# Macaca fascicularis KIAA1191 – Putative monooxygenase p33MONOX

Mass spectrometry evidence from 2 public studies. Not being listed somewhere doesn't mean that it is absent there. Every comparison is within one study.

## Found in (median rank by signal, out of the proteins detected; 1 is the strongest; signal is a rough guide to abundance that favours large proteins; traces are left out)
- cerebral cortex; rank 1600 of 5300 (1 study)
- spinal cord; rank 2600 of 5200 (1 study)

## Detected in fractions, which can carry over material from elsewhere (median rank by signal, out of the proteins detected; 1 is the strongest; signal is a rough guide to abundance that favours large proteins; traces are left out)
- cerebral cortex, synaptosomes; rank 2200 of 7900 (1 study)